# Translation machinery-associated protein 16 (TMA16) in Gallus gallus [A0A3Q2U3I3]

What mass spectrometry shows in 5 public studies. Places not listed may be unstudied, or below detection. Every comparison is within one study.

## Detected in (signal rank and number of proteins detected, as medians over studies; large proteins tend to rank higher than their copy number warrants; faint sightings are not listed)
- midbrain | no. 2700 of 5800 (1 study)
- DT40 cells | no. 3000 of 5100 (2 studies, 2600 to 3400)

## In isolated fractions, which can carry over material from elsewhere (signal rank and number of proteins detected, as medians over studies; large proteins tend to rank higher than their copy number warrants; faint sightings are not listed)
- DT40 cells, chromatin | no. 1500 of 5700 (1 study)

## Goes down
- chondrogenic micromass cultures from chicken embryonic limb bud chondroprogenitor cells; day 6 vs day 1 of chondrogenic culture: 4.7× (n=3)

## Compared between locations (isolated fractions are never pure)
- Gallus gallus embryo cells; migrasomes (collagen) vs cell body: 1.8× lower (n=3)
- Gallus gallus embryo cells; migrasomes (trypsin) vs cell body: 2.1× lower (n=2)